tef3, Elongation factor 3 in Schizosaccharomyces pombe

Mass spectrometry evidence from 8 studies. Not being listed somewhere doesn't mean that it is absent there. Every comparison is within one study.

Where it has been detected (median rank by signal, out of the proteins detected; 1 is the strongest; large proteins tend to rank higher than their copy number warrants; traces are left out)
- cultured cells [#16 of 1800 (4 studies, 6 to 29)]

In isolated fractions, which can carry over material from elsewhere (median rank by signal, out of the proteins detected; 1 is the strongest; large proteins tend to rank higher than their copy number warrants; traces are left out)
- cultured cells, culture medium [#100 of 2800 (1 study)]

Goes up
- phosphate starvation for 12 h vs phosphate-replete medium [culture medium of Schizosaccharomyces pombe cells grown in defined synthetic medium for 12 h]: 1.6x (n=3)

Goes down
- phosphate-free medium for 4 h vs before starvation [Schizosaccharomyces pombe whole-cell lysates]: 1.4x
- phosphate-free medium for 8 h vs before starvation [Schizosaccharomyces pombe whole-cell lysates]: 1.9x
- phosphate-free medium for 12 h vs before starvation [Schizosaccharomyces pombe whole-cell lysates]: 2.2x
- phosphate-free medium for 24 h vs before starvation [Schizosaccharomyces pombe whole-cell lysates]: 2.6x

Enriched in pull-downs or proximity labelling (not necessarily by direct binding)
- Hap2-GFP pull-down vs untagged control [anti-GFP pull-downs from fission yeast cells]: 2x (n=3)
- Epe1-GFP pull-down vs untagged control [anti-GFP pull-downs from Schizosaccharomyces pombe cells]: 2.5x (n=3)
- Epe1ΔN150-GFP pull-down vs untagged control [anti-GFP pull-downs from Schizosaccharomyces pombe cells]: 2.5x (n=3)